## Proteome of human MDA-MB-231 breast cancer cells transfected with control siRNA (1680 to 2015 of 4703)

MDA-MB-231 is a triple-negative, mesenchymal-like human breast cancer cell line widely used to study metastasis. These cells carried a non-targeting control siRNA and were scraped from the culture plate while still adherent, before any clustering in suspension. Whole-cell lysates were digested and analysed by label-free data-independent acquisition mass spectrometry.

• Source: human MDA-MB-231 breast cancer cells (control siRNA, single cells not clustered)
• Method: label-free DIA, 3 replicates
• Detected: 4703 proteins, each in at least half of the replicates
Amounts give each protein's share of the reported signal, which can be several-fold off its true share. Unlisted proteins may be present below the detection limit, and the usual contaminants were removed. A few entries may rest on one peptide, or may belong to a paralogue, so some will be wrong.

| Symbol | Protein | Share (ppm) | Seen in |
| --- | --- | --- | --- |
| SMC4 | Structural maintenance of chromosomes protein 4 | 77 | 3/3 |
| PLRG1 | Pleiotropic regulator 1 | 77 | 3/3 |
| CAPN1 | Calpain-1 catalytic subunit | 77 | 3/3 |
| SCAF11 | Protein SCAF11 | 77 | 3/3 |
| NDUFB9 | NADH dehydrogenase [ubiquinone] 1 beta subcomplex subunit 9 | 77 | 3/3 |
| MOB1B | MOB kinase activator 1B | 77 | 3/3 |
| PYCR1 | Pyrroline-5-carboxylate reductase 1, mitochondrial | 77 | 3/3 |
| MAT2B | Methionine adenosyltransferase 2 subunit beta | 77 | 3/3 |
| JUP | Junction plakoglobin | 77 | 3/3 |
| AIP | AH receptor-interacting protein | 77 | 3/3 |
| LEMD2 | LEM domain-containing protein 2 | 77 | 3/3 |
| ADH5 | Alcohol dehydrogenase class-3 | 77 | 3/3 |
| CISD1 | CDGSH iron-sulfur domain-containing protein 1 | 77 | 3/3 |
| ZFPL1 | Zinc finger protein-like 1 | 76 | 3/3 |
| MSH6 | DNA mismatch repair protein Msh6 | 76 | 3/3 |
| MIX23 | Protein MIX23 | 76 | 3/3 |
| JAGN1 | Protein jagunal homolog 1 | 76 | 3/3 |
| HIBADH | 3-hydroxyisobutyrate dehydrogenase, mitochondrial | 76 | 3/3 |
| TMTC3 | Protein O-mannosyl-transferase TMTC3 | 76 | 3/3 |
| GPAA1 | GPI-anchor transamidase component GPAA1 | 76 | 3/3 |
| MRPL53 | Large ribosomal subunit protein mL53 | 76 | 3/3 |
| TPX2 | Targeting protein for Xklp2 | 76 | 3/3 |
| ITPRID2 | Protein ITPRID2 | 76 | 3/3 |
| NUDT5 | ADP-sugar pyrophosphatase | 76 | 3/3 |
| FIP1L1 | Pre-mRNA 3'-end-processing factor FIP1 | 76 | 3/3 |
| NXF1 | Nuclear RNA export factor 1 | 76 | 3/3 |
| FARSB | Phenylalanine--tRNA ligase beta subunit | 76 | 3/3 |
| STX7 | Syntaxin-7 | 76 | 3/3 |
| RING1 | E3 ubiquitin-protein ligase RING1 | 76 | 3/3 |
| RAB27A | Ras-related protein Rab-27A | 76 | 3/3 |
| HTATSF1 | 17S U2 SnRNP complex component HTATSF1 | 76 | 3/3 |
| TUBA8 | Tubulin alpha-8 chain | 76 | 3/3 |
| SERPINB9 | Serpin B9 | 76 | 3/3 |
| VPS13A | Intermembrane lipid transfer protein VPS13A | 76 | 3/3 |
| FAM162A | Protein FAM162A | 76 | 3/3 |
| RAD21 | Double-strand-break repair protein rad21 homolog | 76 | 3/3 |
| RAB27B | Ras-related protein Rab-27B | 76 | 3/3 |
| RO60 | RNA-binding protein RO60 | 75 | 3/3 |
| ABCE1 | ATP-binding cassette sub-family E member 1 | 75 | 3/3 |
| NOL6 | Nucleolar protein 6 | 75 | 3/3 |
| DHRS4 | Dehydrogenase/reductase SDR family member 4 | 75 | 3/3 |
| SSR3 | Translocon-associated protein subunit gamma | 75 | 3/3 |
| CBX1 | Chromobox protein homolog 1 | 75 | 3/3 |
| ARPC1B | Actin-related protein 2/3 complex subunit 1B | 75 | 3/3 |
| WDR75 | WD repeat-containing protein 75 | 75 | 3/3 |
| BCAS2 | Pre-mRNA-splicing factor SPF27 | 75 | 3/3 |
| PTCD3 | Small ribosomal subunit protein mS39 | 75 | 3/3 |
| NUP88 | Nuclear pore complex protein Nup88 | 75 | 3/3 |
| TIMM13 | Mitochondrial import inner membrane translocase subunit Tim13 | 75 | 3/3 |
| ACP2 | Lysosomal acid phosphatase | 75 | 3/3 |
| MRPL20 | Large ribosomal subunit protein bL20m | 75 | 3/3 |
| EMC8 | ER membrane protein complex subunit 8 | 75 | 3/3 |
| CKLF | Chemokine-like factor | 75 | 3/3 |
| POLDIP2 | Polymerase delta-interacting protein 2 | 75 | 3/3 |
| AKR7A2 | Aflatoxin B1 aldehyde reductase member 2 | 75 | 3/3 |
| YME1L1 | ATP-dependent zinc metalloprotease YME1L1 | 75 | 3/3 |
| SNAP29 | Synaptosomal-associated protein 29 | 75 | 3/3 |
| STK24 | Serine/threonine-protein kinase 24 | 75 | 3/3 |
| LSM7 | U6 snRNA-associated Sm-like protein LSm7 | 74 | 3/3 |
| MVB12A | Multivesicular body subunit 12A | 74 | 3/3 |
| GALNT7 | N-acetylgalactosaminyltransferase 7 | 74 | 3/3 |
| AP2S1 | AP-2 complex subunit sigma | 74 | 3/3 |
| SRP72 | Signal recognition particle subunit SRP72 | 74 | 3/3 |
| SMARCD2 | SWI/SNF-related matrix-associated actin-dependent regulator of chromatin subfamily D member 2 | 74 | 3/3 |
| PI4K2A | Phosphatidylinositol 4-kinase type 2-alpha | 74 | 3/3 |
| ME2 | NAD-dependent malic enzyme, mitochondrial | 74 | 3/3 |
| WDR82 | WD repeat-containing protein 82 | 74 | 3/3 |
| TSR1 | Pre-rRNA-processing protein TSR1 homolog | 74 | 3/3 |
| SEH1L | Nucleoporin SEH1 | 74 | 3/3 |
| HEXIM1 | Protein HEXIM1 | 74 | 3/3 |
| ATP2B4 | Plasma membrane calcium-transporting ATPase 4 | 74 | 3/3 |
| PLOD2 | Procollagen-lysine,2-oxoglutarate 5-dioxygenase 2 | 74 | 3/3 |
| CDK7 | Cyclin-dependent kinase 7 | 74 | 3/3 |
| SEC23B | Protein transport protein Sec23B | 74 | 3/3 |
| PTPN23 | Tyrosine-protein phosphatase non-receptor type 23 | 73 | 3/3 |
| PNN | Pinin | 73 | 3/3 |
| LDLR | Low-density lipoprotein receptor | 73 | 3/3 |
| MRPL55 | Large ribosomal subunit protein mL55 | 73 | 3/3 |
| TM9SF1 | Transmembrane 9 superfamily member 1 | 73 | 3/3 |
| SERPINB6 | Serpin B6 | 73 | 3/3 |
| HIBCH | 3-hydroxyisobutyryl-CoA hydrolase, mitochondrial | 73 | 3/3 |
| VAC14 | Protein VAC14 homolog | 73 | 3/3 |
| NADK2 | NAD kinase 2, mitochondrial | 73 | 3/3 |
| DIS3 | Exosome complex exonuclease RRP44 | 73 | 3/3 |
| RDH14 | Retinol dehydrogenase 14 | 73 | 3/3 |
| BST2 | Bone marrow stromal antigen 2 | 73 | 3/3 |
| LRRC8C | Volume-regulated anion channel subunit LRRC8C | 73 | 3/3 |
| DYNC1LI1 | Cytoplasmic dynein 1 light intermediate chain 1 | 73 | 3/3 |
| SEC61A2 | Protein transport protein Sec61 subunit alpha isoform 2 | 73 | 3/3 |
| ZYX | Zyxin | 73 | 3/3 |
| LAS1L | Ribosomal biogenesis protein LAS1L | 73 | 3/3 |
| SNTB2 | Beta-2-syntrophin | 73 | 3/3 |
| ARHGEF1 | Rho guanine nucleotide exchange factor 1 | 73 | 3/3 |
| MYH10 | Myosin-10 | 73 | 3/3 |
| NOC2L | Nucleolar complex protein 2 homolog | 73 | 3/3 |
| M6PR | Cation-dependent mannose-6-phosphate receptor | 73 | 3/3 |
| LSS | Lanosterol synthase | 73 | 3/3 |
| AK1 | Adenylate kinase isoenzyme 1 | 73 | 3/3 |
| MRPL47 | Large ribosomal subunit protein uL29m | 73 | 3/3 |
| KLC1 | Kinesin light chain 1 | 72 | 3/3 |
| PXDN | Peroxidasin homolog | 72 | 3/3 |
| SART1 | U4/U6.U5 tri-snRNP-associated protein 1 | 72 | 3/3 |
| CHMP4B | Charged multivesicular body protein 4b | 72 | 3/3 |
| PMPCA | Mitochondrial-processing peptidase subunit alpha | 72 | 3/3 |
| PRPF3 | U4/U6 small nuclear ribonucleoprotein Prp3 | 72 | 3/3 |
| CRKL | Crk-like protein | 72 | 3/3 |
| LARS2 | Leucine--tRNA ligase, mitochondrial | 72 | 3/3 |
| CGAS | Cyclic GMP-AMP synthase | 72 | 3/3 |
| COMT | Catechol O-methyltransferase | 72 | 3/3 |
| MYG1 | MYG1 exonuclease | 72 | 3/3 |
| BDH1 | D-beta-hydroxybutyrate dehydrogenase, mitochondrial | 72 | 3/3 |
| DNAJA2 | DnaJ homolog subfamily A member 2 | 72 | 3/3 |
| PFDN1 | Prefoldin subunit 1 | 72 | 3/3 |
| TMEM258 | Dolichyl-diphosphooligosaccharide--protein glycosyltransferase subunit TMEM258 | 72 | 3/3 |
| RBBP7 | Histone-binding protein RBBP7 | 72 | 3/3 |
| HEBP1 | Heme-binding protein 1 | 72 | 3/3 |
| COPS7A | COP9 signalosome complex subunit 7a | 72 | 3/3 |
| TUBAL3 | Tubulin alpha chain-like 3 | 72 | 3/3 |
| PSMB5 | Proteasome subunit beta type-5 | 72 | 3/3 |
| UBE2D3 | Ubiquitin-conjugating enzyme E2 D3 | 72 | 3/3 |
| ARGLU1 | Arginine and glutamate-rich protein 1 | 72 | 3/3 |
| RBM17 | Splicing factor 45 | 72 | 3/3 |
| CWC27 | Spliceosome-associated protein CWC27 homolog | 72 | 3/3 |
| EXOSC8 | Exosome complex component RRP43 | 71 | 3/3 |
| DNAJC11 | DnaJ homolog subfamily C member 11 | 71 | 3/3 |
| PAK2 | Serine/threonine-protein kinase PAK 2 | 71 | 3/3 |
| GSS | Glutathione synthetase | 71 | 3/3 |
| KRTCAP2 | Dolichyl-diphosphooligosaccharide--protein glycosyltransferase subunit KCP2 | 71 | 3/3 |
| RPS4Y1 | Small ribosomal subunit protein eS4, Y isoform 1 | 71 | 2/3 |
| PRPS2 | Ribose-phosphate pyrophosphokinase 2 | 71 | 3/3 |
| EXOSC2 | Exosome complex component RRP4 | 71 | 3/3 |
| MTPAP | Poly(A) RNA polymerase, mitochondrial | 71 | 3/3 |
| PTPA | Serine/threonine-protein phosphatase 2A activator | 71 | 3/3 |
| DSP | Desmoplakin | 71 | 3/3 |
| ACBD5 | Acyl-CoA-binding domain-containing protein 5 | 71 | 3/3 |
| MRPL18 | Large ribosomal subunit protein uL18m | 70 | 3/3 |
| MED14 | Mediator of RNA polymerase II transcription subunit 14 | 70 | 3/3 |
| AQR | RNA helicase aquarius | 70 | 3/3 |
| MPZL1 | Myelin protein zero-like protein 1 | 70 | 3/3 |
| CAMK2D | Calcium/calmodulin-dependent protein kinase type II subunit delta | 70 | 3/3 |
| PSIP1 | PC4 and SFRS1-interacting protein | 70 | 3/3 |
| COL4A2 | Collagen alpha-2(IV) chain | 70 | 3/3 |
| RPLP1 | Large ribosomal subunit protein P1 | 70 | 3/3 |
| MRPS18B | Small ribosomal subunit protein mS40 | 70 | 3/3 |
| RPA2 | Replication protein A 32 kDa subunit | 70 | 3/3 |
| HEXB | Beta-hexosaminidase subunit beta | 70 | 3/3 |
| LIG4 | DNA ligase 4 | 70 | 3/3 |
| RAB35 | Ras-related protein Rab-35 | 70 | 3/3 |
| GOSR2 | Golgi SNAP receptor complex member 2 | 70 | 3/3 |
| NDUFA10 | NADH dehydrogenase [ubiquinone] 1 alpha subcomplex subunit 10, mitochondrial | 70 | 3/3 |
| EXOSC9 | Exosome complex component RRP45 | 70 | 3/3 |
| KDELR2 | ER lumen protein-retaining receptor 2 | 69 | 3/3 |
| GATAD2B | Transcriptional repressor p66-beta | 69 | 3/3 |
| CHERP | Calcium homeostasis endoplasmic reticulum protein | 69 | 3/3 |
| RFC2 | Replication factor C subunit 2 | 69 | 3/3 |
| CD55 | Complement decay-accelerating factor | 69 | 3/3 |
| PDS5A | Sister chromatid cohesion protein PDS5 homolog A | 69 | 3/3 |
| ASXL2 | Putative Polycomb group protein ASXL2 | 69 | 3/3 |
| TSFM | Elongation factor Ts, mitochondrial | 69 | 3/3 |
| DDAH1 | N(G),N(G)-dimethylarginine dimethylaminohydrolase 1 | 69 | 3/3 |
| DTYMK | Thymidylate kinase | 69 | 3/3 |
| MRPL44 | Large ribosomal subunit protein mL44 | 69 | 3/3 |
| MGAT1 | Alpha-1,3-mannosyl-glycoprotein 2-beta-N-acetylglucosaminyltransferase | 69 | 3/3 |
| CMTM6 | CKLF-like MARVEL transmembrane domain-containing protein 6 | 69 | 3/3 |
| BNIP1 | Vesicle transport protein SEC20 | 69 | 3/3 |
| SLC20A1 | Sodium-dependent phosphate transporter 1 | 69 | 3/3 |
| REXO2 | Oligoribonuclease, mitochondrial | 69 | 3/3 |
| EDF1 | Endothelial differentiation-related factor 1 | 68 | 3/3 |
| SMCHD1 | Structural maintenance of chromosomes flexible hinge domain-containing protein 1 | 68 | 3/3 |
| RNF40 | E3 ubiquitin-protein ligase BRE1B | 68 | 3/3 |
| MRPL50 | Large ribosomal subunit protein mL50 | 68 | 3/3 |
| TBL2 | Transducin beta-like protein 2 | 68 | 3/3 |
| SLC25A12 | Electrogenic aspartate/glutamate antiporter SLC25A12, mitochondrial | 68 | 3/3 |
| LACTB2 | Endoribonuclease LACTB2 | 68 | 3/3 |
| UBXN1 | UBX domain-containing protein 1 | 68 | 3/3 |
| MEN1 | Menin | 68 | 3/3 |
| NDUFAF4 | NADH dehydrogenase [ubiquinone] 1 alpha subcomplex assembly factor 4 | 68 | 3/3 |
| SNAP23 | Synaptosomal-associated protein 23 | 68 | 3/3 |
| RAP1A | Ras-related protein Rap-1A | 68 | 3/3 |
| PLXNB2 | Plexin-B2 | 68 | 3/3 |
| TGFBR2 | TGF-beta receptor type-2 | 68 | 3/3 |
| ATM | Serine-protein kinase ATM | 68 | 3/3 |
| ANKRD28 | Serine/threonine-protein phosphatase 6 regulatory ankyrin repeat subunit A | 68 | 3/3 |
| UBE2K | Ubiquitin-conjugating enzyme E2 K | 68 | 3/3 |
| BZW2 | eIF5-mimic protein 1 | 68 | 3/3 |
| EHD4 | EH domain-containing protein 4 | 68 | 3/3 |
| CRNKL1 | Crooked neck-like protein 1 | 67 | 3/3 |
| PLIN2 | Perilipin-2 | 67 | 3/3 |
| DPP3 | Dipeptidyl peptidase 3 | 67 | 3/3 |
| CDC73 | Parafibromin | 67 | 3/3 |
| CLINT1 | Clathrin interactor 1 | 67 | 3/3 |
| GIPC1 | PDZ domain-containing protein GIPC1 | 67 | 3/3 |
| PPME1 | Protein phosphatase methylesterase 1 | 67 | 3/3 |
| RBM27 | RNA-binding protein 27 | 67 | 3/3 |
| LCLAT1 | Lysocardiolipin acyltransferase 1 | 67 | 3/3 |
| IK | Protein Red | 67 | 3/3 |
| PFAS | Phosphoribosylformylglycinamidine synthase | 67 | 3/3 |
| NAPG | Gamma-soluble NSF attachment protein | 67 | 3/3 |
| UTP15 | U3 small nucleolar RNA-associated protein 15 homolog | 67 | 3/3 |
| HINT2 | Adenosine 5'-monophosphoramidase HINT2 | 67 | 3/3 |
| BCAT2 | Branched-chain-amino-acid aminotransferase, mitochondrial | 67 | 3/3 |
| WDR3 | WD repeat-containing protein 3 | 67 | 3/3 |
| GLYR1 | Cytokine-like nuclear factor N-PAC | 67 | 3/3 |
| BPNT2 | Golgi-resident adenosine 3',5'-bisphosphate 3'-phosphatase | 67 | 3/3 |
| PHPT1 | 14 kDa phosphohistidine phosphatase | 67 | 3/3 |
| STAT1 | Signal transducer and activator of transcription 1-alpha/beta | 67 | 3/3 |
| BAK1 | Bcl-2 homologous antagonist/killer | 67 | 3/3 |
| MECR | Enoyl-[acyl-carrier-protein] reductase, mitochondrial | 67 | 3/3 |
| LARP7 | La-related protein 7 | 67 | 3/3 |
| JAK1 | Tyrosine-protein kinase JAK1 | 67 | 3/3 |
| ACOT8 | Acyl-coenzyme A thioesterase 8 | 67 | 3/3 |
| DIMT1 | Dimethyladenosine transferase | 67 | 3/3 |
| RIF1 | Telomere-associated protein RIF1 | 67 | 3/3 |
| TBRG4 | FAST kinase domain-containing protein 4 | 67 | 3/3 |
| HPCA | Neuron-specific calcium-binding protein hippocalcin | 67 | 3/3 |
| NOL11 | Nucleolar protein 11 | 67 | 3/3 |
| UTP14A | U3 small nucleolar RNA-associated protein 14 homolog A | 66 | 3/3 |
| ANO10 | Anoctamin-10 | 66 | 3/3 |
| CLPB | Mitochondrial disaggregase | 66 | 3/3 |
| ADAM10 | Disintegrin and metalloproteinase domain-containing protein 10 | 66 | 3/3 |
| TXNL1 | Thioredoxin-like protein 1 | 66 | 3/3 |
| CTSZ | Cathepsin Z | 66 | 3/3 |
| PRKACA | cAMP-dependent protein kinase catalytic subunit alpha | 66 | 3/3 |
| SUZ12 | Polycomb protein SUZ12 | 66 | 3/3 |
| LRRC47 | Leucine-rich repeat-containing protein 47 | 66 | 3/3 |
| SAR1B | Small COPII coat GTPase SAR1B | 66 | 3/3 |
| SLC38A2 | Sodium-coupled neutral amino acid symporter 2 | 66 | 3/3 |
| HSPA6 | Heat shock 70 kDa protein 6 | 66 | 3/3 |
| CD2AP | CD2-associated protein | 66 | 3/3 |
| RBM12B | RNA-binding protein 12B | 66 | 3/3 |
| NUP62 | Nuclear pore glycoprotein p62 | 66 | 3/3 |
| MGAT2 | Alpha-1,6-mannosyl-glycoprotein 2-beta-N-acetylglucosaminyltransferase | 66 | 3/3 |
| SMPD4 | Sphingomyelin phosphodiesterase 4 | 66 | 3/3 |
| POLR2G | DNA-directed RNA polymerase II subunit RPB7 | 66 | 3/3 |
| LSM1 | U6 snRNA-associated Sm-like protein LSm1 | 66 | 3/3 |
| CTNND1 | Catenin delta-1 | 66 | 3/3 |
| PITRM1 | Presequence protease, mitochondrial | 66 | 3/3 |
| TMEM128 | Transmembrane protein 128 | 66 | 3/3 |
| CCDC124 | Coiled-coil domain-containing protein 124 | 66 | 3/3 |
| DBT | Lipoamide acyltransferase component of branched-chain alpha-keto acid dehydrogenase complex, mitochondrial | 66 | 3/3 |
| MMUT | Methylmalonyl-CoA mutase, mitochondrial | 65 | 3/3 |
| DERL2 | Derlin-2 | 65 | 3/3 |
| PELP1 | Proline-, glutamic acid- and leucine-rich protein 1 | 65 | 3/3 |
| MTHFD2 | Bifunctional methylenetetrahydrofolate dehydrogenase/cyclohydrolase, mitochondrial | 65 | 3/3 |
| FITM2 | Acyl-coenzyme A diphosphatase FITM2 | 65 | 3/3 |
| SUMF2 | Inactive C-alpha-formylglycine-generating enzyme 2 | 65 | 3/3 |
| RMDN3 | Regulator of microtubule dynamics protein 3 | 65 | 3/3 |
| MRPS14 | Small ribosomal subunit protein uS14m | 65 | 3/3 |
| MRPL45 | Large ribosomal subunit protein mL45 | 65 | 3/3 |
| LRPAP1 | Alpha-2-macroglobulin receptor-associated protein | 65 | 3/3 |
| MRPL2 | Large ribosomal subunit protein uL2m | 65 | 3/3 |
| CLIC4 | Chloride intracellular channel protein 4 | 65 | 3/3 |
| PPAN | Suppressor of SWI4 1 homolog | 65 | 3/3 |
| NEDD4L | E3 ubiquitin-protein ligase NEDD4-like | 65 | 3/3 |
| NCOA5 | Nuclear receptor coactivator 5 | 65 | 3/3 |
| CDCA8 | Borealin | 65 | 3/3 |
| TPBG | Trophoblast glycoprotein | 65 | 3/3 |
| MRPL14 | Large ribosomal subunit protein uL14m | 65 | 3/3 |
| KIF3A | Kinesin-like protein KIF3A | 64 | 3/3 |
| AP1G2 | AP-1 complex subunit gamma-like 2 | 64 | 3/3 |
| EIF3J | Eukaryotic translation initiation factor 3 subunit J | 64 | 3/3 |
| CRAT | Carnitine O-acetyltransferase | 64 | 3/3 |
| UCHL3 | Ubiquitin carboxyl-terminal hydrolase isozyme L3 | 64 | 3/3 |
| MACF1 | Microtubule-actin cross-linking factor 1, isoforms 1/2/3/4/5 | 64 | 3/3 |
| CHPF | Chondroitin sulfate synthase 2 | 64 | 3/3 |
| PAIP1 | Polyadenylate-binding protein-interacting protein 1 | 64 | 3/3 |
| SYVN1 | E3 ubiquitin-protein ligase synoviolin | 64 | 3/3 |
| MAGOH | Protein mago nashi homolog | 64 | 2/3 |
| RP2 | Protein XRP2 | 64 | 3/3 |
| UNC13D | Protein unc-13 homolog D | 64 | 3/3 |
| MT-ATP6 | ATP synthase F(0) complex subunit a | 64 | 3/3 |
| TXNDC9 | Thioredoxin domain-containing protein 9 | 64 | 3/3 |
| UBXN4 | UBX domain-containing protein 4 | 64 | 3/3 |
| SPART | Spartin | 64 | 3/3 |
| ATXN2L | Ataxin-2-like protein | 64 | 3/3 |
| RAB8B | Ras-related protein Rab-8B | 64 | 3/3 |
| EPS15L1 | Epidermal growth factor receptor substrate 15-like 1 | 64 | 3/3 |
| STEAP3 | Metalloreductase STEAP3 | 64 | 3/3 |
| NAA15 | N-alpha-acetyltransferase 15, NatA auxiliary subunit | 64 | 3/3 |
| MRPS9 | Small ribosomal subunit protein uS9m | 63 | 3/3 |
| STRN3 | Striatin-3 | 63 | 3/3 |
| ODR4 | Protein odr-4 homolog | 63 | 3/3 |
| AURKA | Aurora kinase A | 63 | 3/3 |
| NDUFA8 | NADH dehydrogenase [ubiquinone] 1 alpha subcomplex subunit 8 | 63 | 3/3 |
| RRM2 | Ribonucleoside-diphosphate reductase subunit M2 | 63 | 3/3 |
| CDK2 | Cyclin-dependent kinase 2 | 63 | 3/3 |
| NCBP2 | Nuclear cap-binding protein subunit 2 | 63 | 3/3 |
| TOR4A | Torsin-4A | 63 | 3/3 |
| PLAUR | Urokinase plasminogen activator surface receptor | 63 | 3/3 |
| POGZ | Pogo transposable element with ZNF domain | 63 | 3/3 |
| UBA6 | Ubiquitin-like modifier-activating enzyme 6 | 63 | 3/3 |
| TTC1 | Tetratricopeptide repeat protein 1 | 63 | 3/3 |
| AP3B1 | AP-3 complex subunit beta-1 | 63 | 3/3 |
| TAX1BP1 | Tax1-binding protein 1 | 63 | 3/3 |
| CYP51A1 | Lanosterol 14-alpha demethylase | 63 | 3/3 |
| GNE | Bifunctional UDP-N-acetylglucosamine 2-epimerase/N-acetylmannosamine kinase | 63 | 3/3 |
| NSFL1C | NSFL1 cofactor p47 | 63 | 3/3 |
| COQ6 | Ubiquinone biosynthesis monooxygenase COQ6, mitochondrial | 63 | 3/3 |
| RPL37A | Large ribosomal subunit protein eL43 | 63 | 3/3 |
| ARFGAP2 | ADP-ribosylation factor GTPase-activating protein 2 | 63 | 3/3 |
| FDPS | Farnesyl pyrophosphate synthase | 63 | 3/3 |
| DUT | Deoxyuridine 5'-triphosphate nucleotidohydrolase, mitochondrial | 63 | 3/3 |
| UTP18 | U3 small nucleolar RNA-associated protein 18 homolog | 63 | 3/3 |
| IGF2BP2 | Insulin-like growth factor 2 mRNA-binding protein 2 | 63 | 3/3 |
| SMARCC1 | SWI/SNF complex subunit SMARCC1 | 62 | 3/3 |
| PIGS | GPI-anchor transamidase component PIGS | 62 | 3/3 |
| AGTRAP | Type-1 angiotensin II receptor-associated protein | 62 | 3/3 |
| GATD1 | Glutamine amidotransferase-like class 1 domain-containing protein 1 | 62 | 3/3 |
| MTIF2 | Translation initiation factor IF-2, mitochondrial | 62 | 3/3 |
| SLC38A1 | Sodium-coupled neutral amino acid symporter 1 | 62 | 3/3 |
| IQGAP3 | Ras GTPase-activating-like protein IQGAP3 | 62 | 3/3 |
| ACO1 | Cytoplasmic aconitate hydratase | 62 | 3/3 |
| SMS | Spermine synthase | 62 | 3/3 |
| RCN2 | Reticulocalbin-2 | 62 | 3/3 |
| UBTF | Nucleolar transcription factor 1 | 62 | 3/3 |
| CTSA | Lysosomal protective protein | 62 | 3/3 |
| TES | Testin | 62 | 3/3 |
| GSTM3 | Glutathione S-transferase Mu 3 | 62 | 3/3 |
| TNFRSF10A | Tumor necrosis factor receptor superfamily member 10A | 62 | 3/3 |
| CHRAC1 | Chromatin accessibility complex protein 1 | 62 | 3/3 |
| ERLEC1 | Endoplasmic reticulum lectin 1 | 62 | 3/3 |
| TMEM256 | Transmembrane protein 256 | 62 | 3/3 |
| CASK | Peripheral plasma membrane protein CASK | 62 | 3/3 |
| NUP85 | Nuclear pore complex protein Nup85 | 62 | 3/3 |
| RUFY1 | RUN and FYVE domain-containing protein 1 | 62 | 3/3 |
| EED | Polycomb protein EED | 62 | 3/3 |
| DDX56 | Probable ATP-dependent RNA helicase DDX56 | 62 | 3/3 |
| PPFIBP1 | Liprin-beta-1 | 62 | 3/3 |
| SRPK1 | SRSF protein kinase 1 | 62 | 3/3 |
| HSPB8 | Heat shock protein beta-8 | 62 | 3/3 |
| MPC2 | Mitochondrial pyruvate carrier 2 | 62 | 3/3 |
| UBE2I | SUMO-conjugating enzyme UBC9 | 61 | 3/3 |
| USP47 | Ubiquitin carboxyl-terminal hydrolase 47 | 61 | 3/3 |
| GAPVD1 | GTPase-activating protein and VPS9 domain-containing protein 1 | 61 | 3/3 |
| NHERF1 | Na(+)/H(+) exchange regulatory cofactor NHE-RF1 | 61 | 3/3 |
| ACOT1 | Acyl-coenzyme A thioesterase 1 | 61 | 3/3 |